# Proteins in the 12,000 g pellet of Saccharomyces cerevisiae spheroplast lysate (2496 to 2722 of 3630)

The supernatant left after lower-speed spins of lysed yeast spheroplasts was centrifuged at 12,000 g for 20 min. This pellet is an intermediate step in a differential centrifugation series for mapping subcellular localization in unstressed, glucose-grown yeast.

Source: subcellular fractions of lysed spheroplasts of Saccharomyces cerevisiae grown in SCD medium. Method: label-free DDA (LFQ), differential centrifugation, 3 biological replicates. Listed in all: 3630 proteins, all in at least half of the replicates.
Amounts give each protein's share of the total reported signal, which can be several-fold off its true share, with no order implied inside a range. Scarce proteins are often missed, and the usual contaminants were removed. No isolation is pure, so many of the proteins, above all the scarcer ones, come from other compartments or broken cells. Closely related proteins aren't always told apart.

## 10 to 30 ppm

| gene | name | known location |
| --- | --- | --- |
| ABD1 | mRNA cap guanine-N(7) methyltransferase | nucleus |
| ADH5 | Alcohol dehydrogenase 5 | cytoplasm |
| AFI1 | ARF3-interacting protein 1 | cytoplasm and perinuclear region |
| AFT1 | Iron-regulated transcriptional activator AFT1 | nucleus |
| ALY1 | Arrestin-related trafficking adapter 6 | cytoplasm |
| APC11 | Anaphase-promoting complex subunit 11 |  |
| APJ1 | J domain-containing protein APJ1 | cytoplasm and nucleus |
| APL6 | AP-3 complex subunit beta | Golgi and cytoplasmic vesicle |
| APM3 | AP-3 complex subunit mu | Golgi and cytoplasmic vesicle membrane |
| APS3 | AP-3 complex subunit sigma | Golgi and cytoplasmic vesicle membrane |
| ATF1 | Alcohol O-acetyltransferase 1 | lipid droplet and endoplasmic reticulum |
| ATG17 | Autophagy-related protein 17 | cytoplasm and preautophagosomal structure membrane |
| ATG21 | Autophagy-related protein 21 | cytoplasm and vacuole |
| ATP7 | ATP synthase subunit d, mitochondrial | mitochondrion |
| AVT5 | Vacuolar amino acid transporter 5 | vacuole |
| BAS1 | Myb-like DNA-binding protein BAS1 | nucleus |
| BIK1 | Nuclear fusion protein BIK1 | cytoplasm and cytoskeleton |
| BRL1 | Nucleus export protein BRL1 | nucleus |
| BRN1 | Condensin complex subunit 2 | nucleus and cytoplasm |
| BRO1 | Vacuolar-sorting protein BRO1 | cytoplasm and endosome |
| BRR1 | Pre-mRNA-splicing factor BRR1 | nucleus |
| BRR2 | Pre-mRNA-splicing helicase BRR2 | nucleus |
| BRR6 | Nucleus export protein BRR6 | nucleus |
| BUD27 | Bud site selection protein 27 | cytoplasm |
| CAB2 | Phosphopantothenate--cysteine ligase CAB2 | cytoplasm and nucleus |
| CAF16 | CCR4-associated factor 16 | cytoplasm and nucleus |
| CDC15 | Cell division control protein 15 | cytoplasm and cytoskeleton |
| CDC9 | DNA ligase 1 | mitochondrion and nucleus |
| CEF1 | Pre-mRNA-splicing factor CEF1 | cytoplasm and nucleus |
| CET1 | mRNA-capping enzyme subunit beta | nucleus |
| CEX1 | Cytoplasmic export protein 1 | cytoplasm |
| CIN8 | Kinesin-like protein CIN8 | cytoplasm and cytoskeleton |
| CMP2 | Serine/threonine-protein phosphatase 2B catalytic subunit A2 |  |
| COQ1 | Hexaprenyl pyrophosphate synthase, mitochondrial | mitochondrion |
| COS6 | Protein COS6 | membrane |
| CRZ1 | Transcriptional regulator CRZ1 | nucleus and cytoplasm |
| CSI2 | Chitin synthase 3 complex protein CSI2 |  |
| CST6 | ATF/CREB activator 2 | nucleus |
| CTI6 | Histone deacetylase complex subunit CTI6 | nucleus |
| CTK2 | CTD kinase subunit beta | nucleus and nucleolus |
| DCS1 | m7GpppX diphosphatase | cytoplasm and perinuclear region |
| DDR48 | Stress protein DDR48 |  |
| DFG10 | Polyprenal reductase | endoplasmic reticulum |
| DGR2 | 2-deoxy-glucose resistant protein 2 |  |
| DOA1 | Protein DOA1 | nucleus and cytoplasm |
| DOS2 | Protein DOS2 |  |
| DRN1 | CWF19-like protein DRN1 | nucleus and cytoplasm |
| EAF1 | Chromatin modification-related protein EAF1 | nucleus |
| ECM38 | Glutathione hydrolase proenzyme | vacuole |
| ENV7 | Serine/threonine-protein kinase ENV7 | vacuole |
| FAD1 | Flavin adenine dinucleotide synthase | cytoplasm |
| FAP7 | Adenylate kinase isoenzyme 6 homolog FAP7 | cytoplasm and nucleus |
| FCY21 | Purine-cytosine permease FCY21 | membrane |
| FEX2/FEX1 | Fluoride export protein 2 | cell membrane |
| FKH1 | Fork head protein homolog 1 | nucleus and cytoplasm |
| FOL1 | Folic acid synthesis protein FOL1 | mitochondrion |
| FOX2 | Peroxisomal hydratase-dehydrogenase-epimerase | peroxisome |
| FRK1 | Fatty acyl-CoA synthetase and RNA processing-associated kinase 1 | cytoplasm |
| FYV8 | Protein FYV8 |  |
| GIS4 | Protein GIS4 | cytoplasm |
| GLN3 | Nitrogen regulatory protein GLN3 | nucleus |
| GPC1 | Glycerophosphocholine acyltransferase 1 | membrane |
| GPR1 | G protein-coupled receptor GPR1 | cell membrane |
| GSH2 | Glutathione synthetase GSH2 |  |
| GUF1 | Translation factor GUF1, mitochondrial | mitochondrion |
| GWT1 | GPI-anchored wall transfer protein 1 | endoplasmic reticulum |
| HAA1 | Transcriptional activator HAA1 | nucleus |
| HAL5 | Serine/threonine-protein kinase HAL5 |  |
| HAP2 | Transcriptional activator HAP2 | nucleus |
| HAT1 | Histone acetyltransferase type B catalytic subunit | cytoplasm and nucleus |
| HDA2 | HDA1 complex subunit 2 | nucleus |
| HEM3 | Porphobilinogen deaminase |  |
| HIS6 | 1-(5-phosphoribosyl)-5-[(5-phosphoribosylamino)methylideneamino] imidazole-4-carboxamide isomerase | cytoplasm |
| HMX1 | Heme-binding protein HMX1 | endoplasmic reticulum |
| HOF1 | Cytokinesis protein 2 | cytoplasm and cytoskeleton |
| HPC2 | Histone promoter control protein 2 | nucleus and chromosome |
| HPM1 | Histidine protein methyltransferase 1 | cytoplasm and nucleus |
| HSF1 | Heat shock transcription factor | nucleus |
| HSP42 | Heat shock protein 42 |  |
| IES3 | Ino eighty subunit 3 | nucleus |
| IES5 | Ino eighty subunit 5 | nucleus |
| IMP2' | Sugar utilization regulatory protein IMP2 |  |
| IRC21 | Increased recombination centers protein 21 |  |
| IZH2 | ADIPOR-like receptor IZH2 | membrane |
| KAR3 | Kinesin-like protein KAR3 | cytoplasm and cytoskeleton |
| KIP3 | Kinesin-like protein KIP3 | cytoplasm and cytoskeleton |
| KSP1 | Serine/threonine-protein kinase KSP1 | nucleus |
| KSS1 | Mitogen-activated protein kinase KSS1 | nucleus and cytoplasm |
| KTI12 | Protein KTI12 | cytoplasm and nucleus |
| LAA1 | AP-1 accessory protein LAA1 | Golgi and cytoplasmic vesicle |
| LAP2 | Leucine aminopeptidase 2 | cytoplasm and nucleus |
| LDO45 | Lipid droplet organization protein LDO45 | endoplasmic reticulum and lipid droplet |
| LEU3 | Regulatory protein LEU3 | nucleus |
| MAG2 | E3 ubiquitin-protein ligase MAG2 | cytoplasm |
| MAK3 | N-alpha-acetyltransferase 30 | cytoplasm and nucleus |
| MCD1 | Sister chromatid cohesion protein 1 | nucleus and chromosome |
| MCH1 | Probable transporter MCH1 | vacuole |
| MED11 | Mediator of RNA polymerase II transcription subunit 11 | nucleus |
| MEP1/MEP3 | Ammonium transporter MEP1 | membrane |
| MET4 | Transcriptional activator of sulfur metabolism MET4 | nucleus |
| MLC2 | Myosin light chain 2 | bud neck |
| MNL1 | ER degradation-enhancing alpha-mannosidase-like protein 1 | endoplasmic reticulum |
| MPE1 | Protein MPE1 | nucleus |
| MRE11 | Double-strand break repair protein MRE11 | nucleus and chromosome |
| MRS6 | Rab proteins geranylgeranyltransferase component A |  |
| MRX1 | MIOREX complex component 1 | mitochondrion |
| MST28/MST27 | Multicopy suppressor of SEC21 protein 28 | endoplasmic reticulum and Golgi |
| MTC2 | Maintenance of telomere capping protein 2 |  |
| MTD1 | Methylenetetrahydrofolate dehydrogenase [NAD(+)] | cytoplasm and nucleus |
| MTR3 | Exosome complex component MTR3 | cytoplasm and nucleus |
| NCS2 | Cytoplasmic tRNA 2-thiolation protein 2 | cytoplasm |
| NDE1 | External NADH-ubiquinone oxidoreductase 1, mitochondrial | mitochondrion |
| NMA111 | Pro-apoptotic serine protease NMA111 | nucleus |
| NPC2 | Phosphatidylglycerol/phosphatidylinositol transfer protein | vacuole |
| NPR2 | Nitrogen permease regulator 2 | vacuole |
| NST1 | Stress response protein NST1 | cytoplasm |
| ORC2 | Origin recognition complex subunit 2 | nucleus |
| PAN5 | 2-dehydropantoate 2-reductase |  |
| PAP2 | Poly(A) RNA polymerase protein 2 | nucleus |
| PBS2 | MAP kinase kinase PBS2 | cytoplasm |
| PCL6 | PHO85 cyclin-6 | cytoplasm and nucleus |
| PDE2 | 3',5'-cyclic-nucleotide phosphodiesterase 2 |  |
| PEX12 | Peroxisome assembly protein 12 | peroxisome |
| PEX17 | Peroxisomal membrane protein PEX17 | peroxisome |
| PEX22 | Peroxisome assembly protein 22 | peroxisome |
| PEX5 | Peroxisomal targeting signal receptor | cytoplasm and cytosol |
| PEX8 | Peroxisomal biogenesis factor 8 | peroxisome |
| PHO4 | Phosphate system positive regulatory protein PHO4 | cytoplasm and nucleus |
| PIN3 | [PSI+] inducibility protein 3 | cytoplasm and nucleus |
| PIN4 | RNA-binding protein PIN4 | cytoplasm |
| PLB1 | Lysophospholipase 1 | cell membrane |
| PLP2 | Phosducin-like protein 2 | cytoplasm |
| PMT5 | Dolichyl-phosphate-mannose--protein mannosyltransferase 5 | endoplasmic reticulum |
| PNT1 | Pentamidine resistance factor, mitochondrial | mitochondrion |
| POM33 | Pore membrane protein of 33 kDa | endoplasmic reticulum and nucleus |
| PRM15 | Phosphoribomutase | cytoplasm and nucleus |
| PRP2 | Pre-mRNA-splicing factor ATP-dependent RNA helicase-like protein PRP2 | nucleus |
| PRP39 | Pre-mRNA-processing factor 39 | nucleus |
| PSD1 | Phosphatidylserine decarboxylase proenzyme 1, mitochondrial | mitochondrion and lipid droplet |
| PTC3 | Protein phosphatase 2C homolog 3 | cytoplasm and nucleus |
| PTI1 | Protein PTI1 | nucleus |
| RAD1 | DNA repair protein RAD1 | nucleus |
| RAD9 | DNA repair protein RAD9 | nucleus |
| RBA50 | RNA polymerase II-associated protein RBA50 | cytoplasm |
| RDS3 | Pre-mRNA-splicing factor RDS3 | nucleus |
| RGA2 | Rho-type GTPase-activating protein 2 |  |
| RIB1 | GTP cyclohydrolase-2 |  |
| RIM8 | pH-response regulator protein palF/RIM8 |  |
| RIT1 | tRNA A64-2'-O-ribosylphosphate transferase |  |
| ROD1 | Protein ROD1 | membrane |
| RPB9 | DNA-directed RNA polymerase II subunit RPB9 | nucleus and nucleolus |
| RPO41 | DNA-directed RNA polymerase, mitochondrial | mitochondrion |
| RTG3 | Retrograde regulation protein 3 | nucleus |
| SAW1 | Single-strand annealing weakened protein 1 | nucleus |
| SCC4 | MAU2 chromatid cohesion factor homolog | nucleus |
| SCS22 | Vesicle-associated membrane protein-associated protein SCS22 | membrane |
| SCW11 | Probable family 17 glucosidase SCW11 | secreted and cell wall |
| SEC59 | Dolichol kinase | endoplasmic reticulum |
| SGF29 | SAGA complex subunit SGF29 | nucleus |
| SIP1 | SNF1 protein kinase subunit beta-1 | cytoplasm and vacuole |
| SKI6 | Exosome complex component SKI6 | cytoplasm and nucleus |
| SLK19 | Kinetochore protein SLK19 | chromosome and centromere |
| SLN1 | Osmosensing histidine protein kinase SLN1 | cell membrane |
| SLX9 | Ribosome biogenesis protein SLX9 | nucleus and nucleolus |
| SMF1 | Manganese transporter SMF1 | cell membrane |
| SMX2 | Small nuclear ribonucleoprotein G | nucleus and cytoplasm |
| SNT1 | Probable DNA-binding protein SNT1 | nucleus |
| SPP41 | Protein SPP41 | nucleus |
| SPT20 | SAGA complex subunit SPT20 | nucleus |
| SPT8 | SAGA complex subunit SPT8 | nucleus |
| SSH4 | Protein SSH4 | vacuole and endosome membrane |
| SUN4 | Probable secreted beta-glucosidase SUN4 | secreted and cell wall |
| SUS1 | SAGA complex subunit SUS1 | nucleus and nucleoplasm |
| SWH1 | Oxysterol-binding protein homolog 1 | Golgi and nucleus |
| SWR1 | Helicase SWR1 | nucleus |
| TAF13 | Transcription initiation factor TFIID subunit 13 | nucleus |
| TAH1 | TPR repeat-containing protein associated with Hsp90 | cytoplasm and nucleus |
| TEM1 | Protein TEM1 |  |
| TFA2 | Transcription initiation factor IIE subunit beta | nucleus |
| TFB3 | RNA polymerase II transcription factor B subunit 3 | nucleus |
| TFC1 | Transcription factor tau 95 kDa subunit | nucleus |
| TFC3 | Transcription factor tau 138 kDa subunit | nucleus and mitochondrion |
| TFC4 | Transcription factor tau 131 kDa subunit | nucleus |
| TFC6 | Transcription factor tau 91 kDa subunit | nucleus |
| TFG1 | Transcription initiation factor IIF subunit alpha | nucleus |
| THP2 | THO complex subunit THP2 | nucleus |
| TOF1 | Topoisomerase 1-associated factor 1 | nucleus |
| TOM5 | Mitochondrial import receptor subunit TOM5 | mitochondrion |
| TOM70 | Mitochondrial import receptor subunit TOM70 | mitochondrion |
| TRM11 | tRNA (guanine(10)-N(2))-methyltransferase | cytoplasm |
| TSR2 | Pre-rRNA-processing protein TSR2 | cytoplasm and nucleus |
| TSR4 | 20S rRNA accumulation protein 4 | cytoplasm |
| TTI1 | TEL2-interacting protein 1 | cytoplasm and nucleus |
| TUL1 | Transmembrane E3 ubiquitin-protein ligase 1 | Golgi |
| TUM1 | Thiosulfate sulfurtransferase TUM1 | mitochondrion and cytoplasm |
| UBP13 | Ubiquitin carboxyl-terminal hydrolase 13 |  |
| URA8 | CTP synthase 2 | cytoplasm |
| USE1 | Protein transport protein USE1 | endoplasmic reticulum |
| UTR1 | NAD(+) kinase |  |
| UTR4 | Enolase-phosphatase E1 | cytoplasm and nucleus |
| VHC1 | Vacuolar cation-chloride cotransporter 1 | vacuole |
| VPS9 | Vacuolar protein sorting-associated protein 9 | cytoplasm |
| WHI4 | Protein WHI4 | cytoplasm |
| YAF9 | Protein AF-9 homolog | cytoplasm and nucleus |
| YBR225W | Uncharacterized protein YBR225W |  |
| YBR241C | Probable metabolite transport protein YBR241C | vacuole |
| YCG1 | Condensin complex subunit 3 | nucleus and cytoplasm |
| YCR090C | UPF0587 protein YCR090C |  |
| YDL073W | UPF0592 protein YDL073W |  |
| YDR262W | FAS1 domain-containing protein YDR262W | vacuole |
| YER137C | Uncharacterized protein YEL137C |  |
| YHR112C | Uncharacterized trans-sulfuration enzyme YHR112C |  |
| YIP1 | Protein transport protein YIP1 | endoplasmic reticulum and Golgi |
| YIR035C | Uncharacterized oxidoreductase YIR035C |  |
| YLR108C | BTB/POZ domain-containing protein YLR108C | nucleus |
| YLR278C | Uncharacterized transcriptional regulatory protein YLR278C | nucleus |
| YLR287C | Uncharacterized protein YLR287C | cytoplasm |
| YML119W | Uncharacterized protein YML119W |  |
| YMR155W | Uncharacterized membrane protein YMR155W | membrane |
| YMR178W | Uncharacterized protein YMR178W |  |
| YMR265C | Uncharacterized protein YMR265C |  |
| YNL193W | Uncharacterized protein YNL193W |  |
| YOR283W | Broad-specificity phosphatase YOR283W | cytoplasm and nucleus |
| YOR385W | Uncharacterized protein YOR385W | cytoplasm |
| YPL150W | Putative serine/threonine-protein kinase YPL150W |  |
| YPL245W | Uncharacterized protein YPL245W | cytoplasm and nucleus |
| YPR172W | Pyridoxamine 5'-phosphate oxidase homolog | cytoplasm and nucleus |